Title: CHMP1A, Charged multivesicular body protein 1a, Gallus gallus

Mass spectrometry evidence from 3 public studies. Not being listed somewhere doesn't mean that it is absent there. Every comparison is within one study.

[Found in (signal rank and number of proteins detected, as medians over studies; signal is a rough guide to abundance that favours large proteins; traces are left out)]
* DT40 cells; #1800 of 6100 (1 study)
* chondrogenic micromass culture; #2300 of 5900 (1 study)
* brain; #3400 of 6300 (1 study)

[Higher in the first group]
* chondrogenic micromass cultures from chicken embryonic limb bud chondroprogenitor cells | day 15 vs day 1 of chondrogenic culture | 1.5x (n=3)
* chondrogenic micromass cultures from chicken embryonic limb bud chondroprogenitor cells | day 6 vs day 1 of chondrogenic culture | 1.6x (n=3)